Metallo-beta-lactamase domain-containing protein (EGM_04312), Macaca fascicularis [I7G6D8]

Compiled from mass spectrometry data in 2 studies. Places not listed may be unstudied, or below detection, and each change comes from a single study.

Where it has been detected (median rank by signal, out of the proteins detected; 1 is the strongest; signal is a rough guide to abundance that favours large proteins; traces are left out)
liver: no. 2300 of 4300 (1 study)
cerebral cortex: no. 2700 of 5300 (1 study)
spinal cord: no. 3600 of 5200 (1 study)